Rattus norvegicus NIPA magnesium transporter 1 (Nipa1)

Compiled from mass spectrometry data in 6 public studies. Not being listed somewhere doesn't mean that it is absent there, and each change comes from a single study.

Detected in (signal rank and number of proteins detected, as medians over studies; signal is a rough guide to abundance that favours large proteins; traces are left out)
- INS-1E cells [#940 of 10000 (1 study)]
- spinal cord [#2100 of 6700 (2 studies, 480 to 3700)]
- cultured neuronal cells [#3500 of 6300 (1 study)]
- trigeminal ganglion [#3100 of 4800 (1 study)]

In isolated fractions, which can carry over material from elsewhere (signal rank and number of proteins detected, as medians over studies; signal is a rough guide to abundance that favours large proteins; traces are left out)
- INS-1E cells, membranes [#300 of 9300 (1 study)]
- INS-1E cells, nucleus [#1600 of 9300 (1 study)]

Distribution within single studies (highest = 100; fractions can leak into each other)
- fractions of INS-1E cells: membranes 100, whole 27, nucleus 12

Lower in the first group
- 3 days of differentiation vs undifferentiated myoblasts, in membrane-enriched fraction of rat L6 myoblast cell line differentiated into myotubes: 1.6× (n=3)
- 7-day myotubes vs undifferentiated myoblasts, in membrane-enriched fraction of rat L6 myoblast cell line differentiated into myotubes: 1.5× (n=3)

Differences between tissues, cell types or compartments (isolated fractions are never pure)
- membrane fraction vs total lysate, in Rattus norvegicus INS-1E cells: 3× higher (n=3)
- nucleus vs total lysate, in Rattus norvegicus INS-1E cells: 1.8× lower (n=3)